## Library-matched metabolites in cell pellets of the marine diatom Pseudo-nitzschia multistriata

Pseudo-nitzschia multistriata is a planktonic diatom with two mating types. Cells of either type grown alone stay in the vegetative phase, while mixing the two triggers a short sexual phase in which gametes form. Cell pellets from vegetative cultures and from mixed-strain crosses were extracted with different solvents and harvested at different times, then profiled by reverse-phase LC-MS/MS in positive mode. Compounds were named by matching fragment spectra to libraries.

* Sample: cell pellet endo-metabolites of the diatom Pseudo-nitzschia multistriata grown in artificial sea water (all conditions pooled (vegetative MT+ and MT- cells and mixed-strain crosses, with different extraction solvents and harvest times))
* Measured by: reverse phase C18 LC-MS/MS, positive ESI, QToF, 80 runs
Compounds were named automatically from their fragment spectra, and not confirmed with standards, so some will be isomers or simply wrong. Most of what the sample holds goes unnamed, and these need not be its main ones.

Name	Runs identified in
Phenylalanine	37/80
Homarine	34/80
Fucoxanthin	31/80
CAR 2:0	26/80
Tryptophan	21/80
Loliolide	16/80
Glutamic acid	12/80
Glycerophosphocholine	12/80
Tyrosine	12/80
Domoic acid	6/80

Fucoxanthin, the main light-harvesting carotenoid of diatoms, is here together with loliolide, a known breakdown product of it. Homarine is a common osmolyte in marine microalgae, and domoic acid is the neurotoxin this genus is known to produce. Aromatic amino acids and glutamic acid make up most of the remaining matches.